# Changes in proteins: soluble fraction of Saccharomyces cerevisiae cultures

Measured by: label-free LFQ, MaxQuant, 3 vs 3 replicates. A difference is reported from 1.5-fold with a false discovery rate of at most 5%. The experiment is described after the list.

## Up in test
SSA4, Heat shock protein SSA4 [2200×, 3/3 agree]
RTC3, Restriction of telomere capping protein 3 [80×, 3/3 agree]
LCB2, Serine palmitoyltransferase 2 [61×, 2/2 agree]
HSP26, Heat shock protein 26 [35×, 3/3 agree]
RCF2, Respiratory supercomplex factor 2, mitochondrial [34×, 3/3 agree]
YNR034W-A, Uncharacterized protein YNR034W-A [29×, 3/3 agree]
SSA3, Heat shock protein SSA3 [29×, 3/3 agree]
SOL4, 6-phosphogluconolactonase 4 [22×, 3/3 agree]
YGR250C, Uncharacterized RNA-binding protein YGR250C [20×, 3/3 agree]
ERO1, Endoplasmic oxidoreductin-1 [11×, 3/3 agree]
YBR085C-A, Uncharacterized protein YBR085C-A [10×, 3/3 agree]
ALD3, Aldehyde dehydrogenase [NAD(P)+] 2 [9.5×, 3/3 agree]
TFS1, Carboxypeptidase Y inhibitor [7.9×, 3/3 agree]
RNA14, mRNA 3'-end-processing protein RNA14 [7.7×, 3/3 agree]
HSP78, Heat shock protein 78, mitochondrial [7.7×, 3/3 agree]
HSP42, Heat shock protein 42 [7.3×, 3/3 agree]
ARG8, Acetylornithine aminotransferase, mitochondrial [7.2×, 3/3 agree]
NMD2, Nonsense-mediated mRNA decay protein 2 [7.1×, 3/3 agree]
RSC1, Chromatin structure-remodeling complex subunit RSC1 [6.7×, 2/2 agree]
PTA1, Pre-tRNA-processing protein PTA1 [6.4×, 3/3 agree]
NNR2, ATP-dependent (S)-NAD(P)H-hydrate dehydratase [6.4×, 3/3 agree]
MSC1, Meiotic sister chromatid recombination protein 1 [6.3×, 3/3 agree]
RPO41, DNA-directed RNA polymerase, mitochondrial [6.2×, 3/3 agree]
HSP104, Heat shock protein 104 [6×, 3/3 agree]
ARG5,6, Protein ARG5,6, mitochondrial [5.9×, 3/3 agree]
SED4, Putative guanine nucleotide-exchange factor SED4 [5.7×, 3/3 agree]
SMC4, Structural maintenance of chromosomes protein 4 [5.7×, 3/3 agree]
TOA2, Transcription initiation factor IIA subunit 2 [5.6×, 3/3 agree]
DUR1,2, Urea amidolyase [4.8×, 3/3 agree]
NUT1, Mediator of RNA polymerase II transcription subunit 5 [4.6×, 3/3 agree]
YCF1, Metal resistance protein YCF1 [4.3×, 2/2 agree]
HSP82, ATP-dependent molecular chaperone HSP82 [4.3×, 3/3 agree]
TSL1, Trehalose synthase complex regulatory subunit TSL1 [4.1×, 3/3 agree]
DSE4, Glucan endo-1,3-beta-D-glucosidase 1 [4.1×, 3/3 agree]
RGI1, Respiratory growth induced protein 1 [4×, 3/3 agree]
PPM1, Leucine carboxyl methyltransferase 1 [4×, 3/3 agree]
GCY1, Glycerol 2-dehydrogenase (NADP(+)) [3.9×, 3/3 agree]
LAA1, AP-1 accessory protein LAA1 [3.9×, 3/3 agree]
CPR6, Peptidyl-prolyl cis-trans isomerase CPR6 [3.5×, 3/3 agree]
ARG1, Argininosuccinate synthase [3.4×, 3/3 agree]
PGM2, Phosphoglucomutase 2 [3.2×, 3/3 agree]
LAG1, Ceramide synthase LAG1 [3×, 3/3 agree]
SGT1, Protein SGT1 [3×, 3/3 agree]
HSP31, Glutathione-independent glyoxalase HSP31 [3×, 3/3 agree]
GLG1, Glycogenin-1 [2.9×, 2/2 agree]
OXR1, Oxidation resistance protein 1 [2.9×, 3/3 agree]
IST2, Increased sodium tolerance protein 2 [2.9×, 3/3 agree]
GPM2, Phosphoglycerate mutase 2 [2.8×, 3/3 agree]
SIS1, Protein SIS1 [2.8×, 3/3 agree]
FES1, Hsp70 nucleotide exchange factor FES1 [2.7×, 3/3 agree]
YLR460C, Uncharacterized protein YLR460C [2.7×, 3/3 agree]
NTH1, Cytosolic neutral trehalase [2.7×, 3/3 agree]
APD1, Actin patches distal protein 1 [2.7×, 3/3 agree]
SRY1, L-threo-3-hydroxyaspartate ammonia-lyase [2.6×, 3/3 agree]
ECM38, Glutathione hydrolase proenzyme [2.6×, 3/3 agree]
YMR196W, Uncharacterized protein YMR196W [2.6×, 3/3 agree]
OPI10, Protein OPI10 [2.6×, 3/3 agree]
NUP170, Nucleoporin NUP170 [2.5×, 3/3 agree]
SDS24, Protein SDS24 [2.5×, 3/3 agree]
EXG2, Glucan 1,3-beta-glucosidase 2 [2.5×, 3/3 agree]
ATG42, Vacuolar serine-type carboxypeptidase ATG42 [2.5×, 3/3 agree]
YGR127W, Uncharacterized protein YGR127W [2.4×, 3/3 agree]
YAP1, AP-1-like transcription factor YAP1 [2.4×, 3/3 agree]
SNF1, Carbon catabolite-derepressing protein kinase [2.4×, 3/3 agree]
SLT2, Mitogen-activated protein kinase SLT2/MPK1 [2.4×, 3/3 agree]
YGP1, Protein YGP1 [2.3×, 3/3 agree]
RCN1, Calcipressin-like protein [2.3×, 3/3 agree]
DAP1, Damage response protein 1 [2.3×, 3/3 agree]
SHE2, SWI5-dependent HO expression protein 2 [2.3×, 2/2 agree]
AHA1, Hsp90 co-chaperone AHA1 [2.3×, 3/3 agree]
AIM17, Probable oxidoreductase AIM17 [2.2×, 3/3 agree]
GRE3, NADPH-dependent aldose reductase GRE3 [2.2×, 3/3 agree]
POL3, DNA polymerase delta catalytic subunit [2.2×, 3/3 agree]
PRS4, Ribose-phosphate pyrophosphokinase 4 [2.2×, 3/3 agree]
PRX1, Peroxiredoxin PRX1, mitochondrial [2.2×, 3/3 agree]
GDH2, NAD-specific glutamate dehydrogenase [2.2×, 3/3 agree]
SMC3, Structural maintenance of chromosomes protein 3 [2.2×, 3/3 agree]
FLC3, Putative flavin carrier protein 3 [2.1×, 3/3 agree]
ERG8, Phosphomevalonate kinase [2.1×, 3/3 agree]
KRE5, Killer toxin-resistance protein 5 [2.1×, 3/3 agree]
GRX4, Monothiol glutaredoxin-4 [2.1×, 3/3 agree]
UFD1, Ubiquitin fusion degradation protein 1 [2.1×, 3/3 agree]
AVL9, Late secretory pathway protein AVL9 [2.1×, 3/3 agree]
ECM29, Proteasome component ECM29 [2.1×, 3/3 agree]
PNO1, Pre-rRNA-processing protein PNO1 [2.1×, 3/3 agree]
ACB1, Acyl-CoA-binding protein [2.1×, 3/3 agree]
PSY4, Serine/threonine-protein phosphatase 4 regulatory subunit 2 [2.1×, 3/3 agree]
KAR2, Endoplasmic reticulum chaperone BiP [2×, 3/3 agree]
DCS2, Inactive diphosphatase DCS2 [2×, 3/3 agree]
TDH1, Glyceraldehyde-3-phosphate dehydrogenase 1 [2×, 3/3 agree]
SIL1, Nucleotide exchange factor SIL1 [2×, 3/3 agree]
PSK1, Serine/threonine-protein kinase PSK1 [2×, 3/3 agree]
CCW12, Covalently-linked cell wall protein 12 [2×, 3/3 agree]
SIN3, Transcriptional regulatory protein SIN3 [2×, 3/3 agree]
ISW1, ISWI chromatin-remodeling complex ATPase ISW1 [2×, 3/3 agree]
UGA1, 4-aminobutyrate aminotransferase [2×, 3/3 agree]
ARO10, Transaminated amino acid decarboxylase [2×, 3/3 agree]
TPS1, Alpha,alpha-trehalose-phosphate synthase [UDP-forming] 56 kDa subunit [2×, 3/3 agree]
YPK1, Serine/threonine-protein kinase YPK1 [1.9×, 3/3 agree]
SOL2, 6-phosphogluconolactonase-like protein 2 [1.9×, 3/3 agree]
NNR1, NAD(P)H-hydrate epimerase [1.9×, 3/3 agree]
YML131W, Uncharacterized membrane protein YML131W [1.9×, 3/3 agree]
HXK1, Hexokinase-1 [1.9×, 3/3 agree]
GPD1, Glycerol-3-phosphate dehydrogenase [NAD(+)] 1 [1.9×, 3/3 agree]
GCV3, Glycine cleavage system H protein, mitochondrial [1.9×, 3/3 agree]
LHS1, Heat shock protein 70 homolog LHS1 [1.9×, 3/3 agree]
UBX4, UBX domain-containing protein 4 [1.9×, 3/3 agree]
PHO81, Phosphate system positive regulatory protein PHO81 [1.9×, 3/3 agree]
UGP1, UTP--glucose-1-phosphate uridylyltransferase [1.8×, 3/3 agree]
CIT1, Citrate synthase, mitochondrial [1.8×, 3/3 agree]
CDC12, Cell division control protein 12 [1.8×, 3/3 agree]
GSY2, Glycogen [starch] synthase isoform 2 [1.8×, 3/3 agree]
BDH1, (R,R)-butanediol dehydrogenase [1.8×, 3/3 agree]
APE1, Vacuolar aminopeptidase 1 [1.8×, 3/3 agree]
OSH7, Oxysterol-binding protein homolog 7 [1.8×, 3/3 agree]
SSE2, Heat shock protein homolog SSE2 [1.8×, 3/3 agree]
RIX7, Ribosome biogenesis ATPase RIX7 [1.8×, 3/3 agree]
PRB1, Cerevisin [1.7×, 3/3 agree]
GAD1, Glutamate decarboxylase [1.7×, 3/3 agree]
RIB5, Riboflavin synthase [1.7×, 3/3 agree]
PIM1, Lon protease homolog, mitochondrial [1.7×, 3/3 agree]
SSA1, Heat shock protein SSA1 [1.6×, 3/3 agree]
YPI1, Type 1 phosphatases regulator YPI1 [1.6×, 3/3 agree]
GPH1, Glycogen phosphorylase [1.6×, 3/3 agree]
FPR2, Peptidyl-prolyl cis-trans isomerase FPR2 [1.6×, 3/3 agree]
SWA2, Auxilin-like clathrin uncoating factor SWA2 [1.6×, 3/3 agree]
BNA5, Kynureninase [1.6×, 3/3 agree]
GLK1, Glucokinase-1 [1.6×, 3/3 agree]
ZPR1, Zinc finger chaperone ZPR1 [1.6×, 3/3 agree]
NOP6, Nucleolar protein 6 [1.6×, 3/3 agree]
OSH6, Oxysterol-binding protein homolog 6 [1.6×, 3/3 agree]
RPN2, 26S proteasome regulatory subunit RPN2 [1.6×, 3/3 agree]
GPP2, Glycerol-1-phosphate phosphohydrolase 2 [1.6×, 3/3 agree]
ARO9, Aromatic amino acid aminotransferase 2 [1.6×, 3/3 agree]
BCY1, cAMP-dependent protein kinase regulatory subunit [1.6×, 3/3 agree]
YKR018C, IML2-like protein YKR018C [1.5×, 3/3 agree]
DCS1, m7GpppX diphosphatase [1.5×, 3/3 agree]

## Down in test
GCN2, eIF-2-alpha kinase GCN2 [19×, 3/3 agree]
YKL023W, Uncharacterized protein YKL023W [9.7×, 3/3 agree]
RPL4B, Large ribosomal subunit protein uL4B [9.4×, 3/3 agree]
NIC96, Nucleoporin NIC96 [8.9×, 2/2 agree]
FMP25, Protein FMP25, mitochondrial [7.8×, 2/2 agree]
SPF1, Endoplasmic reticulum transmembrane helix translocase [7.6×, 2/2 agree]
BNI1, Protein BNI1 [7.6×, 2/2 agree]
SPE1, Ornithine decarboxylase [6.8×, 2/2 agree]
YKL063C, Uncharacterized protein YKL063C [6.5×, 2/2 agree]
SRB8, Mediator of RNA polymerase II transcription subunit 12 [5.4×, 2/2 agree]
TMA23, Protein TMA23 [5.2×, 3/3 agree]
ELP6, Elongator complex protein 6 [4.8×, 3/3 agree]
MRPL17, Large ribosomal subunit protein mL46 [4.7×, 2/2 agree]
YSP2, Membrane-anchored lipid-binding protein YSP2 [4.3×, 3/3 agree]
FRK1, Fatty acyl-CoA synthetase and RNA processing-associated kinase 1 [3.9×, 3/3 agree]
TY1B-BL, Transposon Ty1-BL Gag-Pol polyprotein [3.8×, 3/3 agree]
MCX1, ATP-dependent clpX-like chaperone, mitochondrial [3.8×, 2/2 agree]
APJ1, J domain-containing protein APJ1 [3.8×, 2/2 agree]
RPS10B/RPS10A, Small ribosomal subunit protein eS10B [3.7×, 3/3 agree]
RPS18B/RPS18A, Small ribosomal subunit protein uS13B [3.7×, 3/3 agree]
RPS25A/RPS25B, Small ribosomal subunit protein eS25A [3.6×, 3/3 agree]
GAL11, Mediator of RNA polymerase II transcription subunit 15 [3.6×, 2/2 agree]
FRE1, Ferric/cupric reductase transmembrane component 1 [3.6×, 3/3 agree]
RPS7B, Small ribosomal subunit protein eS7B [3.5×, 3/3 agree]
RPS26B/RPS26A, Small ribosomal subunit protein eS26B [3.4×, 3/3 agree]
RPS14B/RPS14A, Small ribosomal subunit protein uS11B [3.4×, 3/3 agree]
RPL43B/RPL43A, Large ribosomal subunit protein eL43B [3.3×, 3/3 agree]
VHR2, Transcription factor VHR2 [3.3×, 3/3 agree]
RPL24B, Large ribosomal subunit protein eL24B [3.3×, 3/3 agree]
SPT23, Protein SPT23 [3.2×, 2/2 agree]
MCM1, Pheromone receptor transcription factor [3.2×, 3/3 agree]
RPS16B/RPS16A, Small ribosomal subunit protein uS9B [3.2×, 3/3 agree]
NOP7, Pescadillo homolog [3.1×, 3/3 agree]
JJJ3, Diphthamide biosynthesis protein 4 [3×, 3/3 agree]
YGR266W, Uncharacterized protein YGR266W [3×, 3/3 agree]
VMA7, V-type proton ATPase subunit F [3×, 3/3 agree]
RPS1B, Small ribosomal subunit protein eS1B [2.9×, 3/3 agree]
MLP2, Protein MLP2 [2.9×, 3/3 agree]
NCP1, NADPH--cytochrome P450 reductase [2.8×, 3/3 agree]
RPL1B/RPL1A, Large ribosomal subunit protein uL1B [2.8×, 3/3 agree]
RPL24A, Large ribosomal subunit protein eL24A [2.8×, 3/3 agree]
SET2, Histone-lysine N-methyltransferase, H3 lysine-36 specific [2.8×, 3/3 agree]
RPL14A, Large ribosomal subunit protein eL14A [2.7×, 3/3 agree]
FKS1, 1,3-beta-glucan synthase component FKS1 [2.7×, 3/3 agree]
RPS20, Small ribosomal subunit protein uS10 [2.7×, 3/3 agree]
RPL17B, Large ribosomal subunit protein uL22B [2.6×, 3/3 agree]
RPL38, Large ribosomal subunit protein eL38 [2.6×, 3/3 agree]
ZEO1, Protein ZEO1 [2.6×, 3/3 agree]
TRM1, tRNA (guanine(26)-N(2))-dimethyltransferase, mitochondrial [2.6×, 3/3 agree]
YLR413W, Cell membrane protein YLR413W [2.6×, 3/3 agree]
SPT15, TATA-box-binding protein [2.5×, 3/3 agree]
NOG1, Nucleolar GTP-binding protein 1 [2.5×, 3/3 agree]
RPL23B/RPL23A, Large ribosomal subunit protein uL14B [2.5×, 3/3 agree]
ALB1, Ribosome biogenesis protein ALB1 [2.5×, 3/3 agree]
PHO84, Inorganic phosphate transporter PHO84 [2.5×, 3/3 agree]
LSM1, LSM1-LSM7 complex subunit LSM1 [2.5×, 3/3 agree]
RPL36A/RPL36B, Large ribosomal subunit protein eL36A [2.4×, 3/3 agree]
PTC1, Protein phosphatase 2C homolog 1 [2.3×, 3/3 agree]
RPS3, Small ribosomal subunit protein uS3 [2.3×, 3/3 agree]
RPS13, Small ribosomal subunit protein uS15 [2.3×, 3/3 agree]
BRX1, Ribosome biogenesis protein BRX1 [2.2×, 3/3 agree]
RPS24B/RPS24A, Small ribosomal subunit protein eS24B [2.2×, 3/3 agree]
NAT5, N-alpha-acetyltransferase NAT5 [2.2×, 3/3 agree]
RPL8B, Large ribosomal subunit protein eL8B [2.2×, 3/3 agree]
NAT1, N-terminal acetyltransferase A complex subunit NAT1 [2.1×, 3/3 agree]
RPS4B/RPS4A, Small ribosomal subunit protein eS4B [2.1×, 3/3 agree]
PHO11, Acid phosphatase PHO11 [2.1×, 3/3 agree]
MSC6, Meiotic sister-chromatid recombination protein 6, mitochondrial [2.1×, 3/3 agree]
REG1, Resistance to glucose repression protein 1 [2.1×, 3/3 agree]
EBP2, rRNA-processing protein EBP2 [2.1×, 3/3 agree]
EGD1, Nascent polypeptide-associated complex subunit beta-1 [2×, 3/3 agree]
RPL3, Large ribosomal subunit protein uL3 [2×, 3/3 agree]
HMF1, Protein HMF1 [2×, 3/3 agree]
TMA16, Translation machinery-associated protein 16 [2×, 3/3 agree]
RPL10, Large ribosomal subunit protein uL16 [2×, 3/3 agree]
MRT4, Ribosome assembly factor MRT4 [1.9×, 3/3 agree]
RPL27B/RPL27A, Large ribosomal subunit protein eL27B [1.9×, 3/3 agree]
RPS1A, Small ribosomal subunit protein eS1A [1.9×, 3/3 agree]
DEF1, RNA polymerase II degradation factor 1 [1.9×, 3/3 agree]
RPL16B, Large ribosomal subunit protein uL13B [1.9×, 3/3 agree]
RPS9B, Small ribosomal subunit protein uS4B [1.9×, 3/3 agree]
RPL22A, Large ribosomal subunit protein eL22A [1.8×, 3/3 agree]
PYP1, Polyol phosphate phosphatase PYP1 [1.8×, 3/3 agree]
MMF1, Protein MMF1, mitochondrial [1.8×, 3/3 agree]
NHP2, H/ACA ribonucleoprotein complex subunit NHP2 [1.8×, 3/3 agree]
HYR1, Glutathione peroxidase-like peroxiredoxin HYR1 [1.8×, 3/3 agree]
RPL7B/RPL7A, Large ribosomal subunit protein uL30B [1.8×, 3/3 agree]
RPS6B/RPS6A, Small ribosomal subunit protein eS6B [1.8×, 3/3 agree]
RPL5, Large ribosomal subunit protein uL18 [1.8×, 3/3 agree]
RPL9A, Large ribosomal subunit protein uL6A [1.8×, 3/3 agree]
RPS5, Small ribosomal subunit protein uS7 [1.8×, 3/3 agree]
RPS2, Small ribosomal subunit protein uS5 [1.7×, 3/3 agree]
RPL28, Large ribosomal subunit protein uL15 [1.7×, 3/3 agree]
RPL12B/RPL12A, Large ribosomal subunit protein uL11B [1.7×, 3/3 agree]
STM1, Suppressor protein STM1 [1.7×, 3/3 agree]
MAP1, Methionine aminopeptidase 1 [1.7×, 3/3 agree]
PMU1, Probable phosphoglycerate mutase PMU1 [1.7×, 3/3 agree]
URA1, Dihydroorotate dehydrogenase (fumarate) [1.7×, 3/3 agree]
RPS23B/RPS23A, Small ribosomal subunit protein uS12B [1.7×, 3/3 agree]
RPL35B/RPL35A, Large ribosomal subunit protein uL29B [1.7×, 3/3 agree]
ADK1, Adenylate kinase [1.7×, 3/3 agree]
ASC1, Small ribosomal subunit protein RACK1 [1.7×, 3/3 agree]
SSZ1, Ribosome-associated complex subunit SSZ1 [1.7×, 3/3 agree]
PMA1/PMA2, Plasma membrane ATPase 1 [1.7×, 3/3 agree]
RPL4A, Large ribosomal subunit protein uL4A [1.7×, 3/3 agree]
RPL2B/RPL2A, Large ribosomal subunit protein uL2B [1.7×, 3/3 agree]
SAS10, Something about silencing protein 10 [1.7×, 3/3 agree]
ECM33, Cell wall protein ECM33 [1.7×, 3/3 agree]
ABP140, tRNA(Thr) (cytosine(32)-N(3))-methyltransferase [1.7×, 3/3 agree]
GPX2, Glutathione peroxidase-like peroxiredoxin 2 [1.7×, 3/3 agree]
ENP2, Ribosome biogenesis protein ENP2 [1.6×, 3/3 agree]
ACO2, Homocitrate dehydratase, mitochondrial [1.6×, 3/3 agree]
TRM8, tRNA (guanine-N(7)-)-methyltransferase [1.6×, 3/3 agree]
RPL31A, Large ribosomal subunit protein eL31A [1.6×, 3/3 agree]
IPP1, Inorganic pyrophosphatase [1.6×, 3/3 agree]
HOM6, Homoserine dehydrogenase [1.6×, 3/3 agree]
RPL30, Large ribosomal subunit protein eL30 [1.6×, 3/3 agree]
RPL13B/RPL13A, Large ribosomal subunit protein eL13B [1.6×, 3/3 agree]
RPS15, Small ribosomal subunit protein uS19 [1.6×, 3/3 agree]
GVP36, Protein GVP36 [1.6×, 3/3 agree]
TIF34, Eukaryotic translation initiation factor 3 subunit I [1.6×, 3/3 agree]
DPS1, Aspartate--tRNA ligase, cytoplasmic [1.6×, 3/3 agree]
RPP1A, Large ribosomal subunit protein P1A [1.6×, 3/3 agree]
URA7, CTP synthase 1 [1.6×, 3/3 agree]
RPS7A, Small ribosomal subunit protein eS7A [1.5×, 3/3 agree]
SSB2, Ribosome-associated molecular chaperone SSB2 [1.5×, 3/3 agree]
ATP2, ATP synthase subunit beta, mitochondrial [1.5×, 3/3 agree]
EFT1, Elongation factor 2 [1.5×, 3/3 agree]
OLA1, Obg-like ATPase 1 [1.5×, 3/3 agree]
ZUO1, Zuotin [1.5×, 3/3 agree]
PUB1, Nuclear and cytoplasmic polyadenylated RNA-binding protein PUB1 [1.5×, 3/3 agree]
RPL32, Large ribosomal subunit protein eL32 [1.5×, 3/3 agree]

The comparison: 42 °C for 30 min then recovery at 25 °C vs 25 °C. Yeast cultures growing at 25 °C were heated to 42 °C for 30 minutes and then returned to 25 °C for an hour. The soluble fraction of their lysates was compared with that of cells kept at 25 °C. A 42 °C shift is a stronger heat stress that causes some proteins to aggregate and triggers a broad chaperone response.

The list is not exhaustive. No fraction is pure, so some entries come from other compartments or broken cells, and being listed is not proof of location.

Heat-inducible chaperones and disaggregases (SSA4, SSA3, HSP26, HSP42, HSP78, HSP104) and the glyoxalase HSP31 remain high in the soluble fraction after recovery. Numerous small and large ribosomal subunit proteins are lower. Since this is the soluble fraction, shifts between soluble and insoluble pools contribute to the changes.